Title: Tc00.1047053508461.550 (Uncharacterized protein) in Trypanosoma cruzi

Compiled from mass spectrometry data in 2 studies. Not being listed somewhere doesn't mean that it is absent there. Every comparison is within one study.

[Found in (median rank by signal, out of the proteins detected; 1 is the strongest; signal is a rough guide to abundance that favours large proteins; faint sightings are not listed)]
- cultured cells — no. 270 of 1900 (1 study)
- cultured cells — no. 280 of 1900 (1 study)
- amastigotes — no. 500 of 4700 (1 study)
- trypomastigotes — no. 490 of 3400 (1 study)
- epimastigotes — no. 820 of 7500 (1 study)